Mesocricetus auratus Dhx9 (RNA helicase)

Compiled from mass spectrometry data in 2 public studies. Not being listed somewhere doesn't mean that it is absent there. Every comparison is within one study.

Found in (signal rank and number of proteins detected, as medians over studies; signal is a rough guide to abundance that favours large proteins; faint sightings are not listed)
- BHK-21 cells: #86 of 7000 (1 study)
- inferior colliculus: #600 of 5000 (1 study)

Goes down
- 4 °C cold exposure vs 37 °C [hamster BHK-21 fibroblast cells]: 1.3× (n=4)